Sus scrofa Ribosomal RNA-processing protein 43 (EXOSC8)

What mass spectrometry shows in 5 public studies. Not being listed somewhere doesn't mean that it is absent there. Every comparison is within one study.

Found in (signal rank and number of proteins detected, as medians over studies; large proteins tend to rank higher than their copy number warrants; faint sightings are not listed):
  pancreas: #2800 of 6500 (2 studies, 2200 to 3400)
  pancreatic ductal organoids: #3600 of 8300 (1 study)
  lung: #3100 of 4600 (1 study)
  liver: #3600 of 5600 (1 study)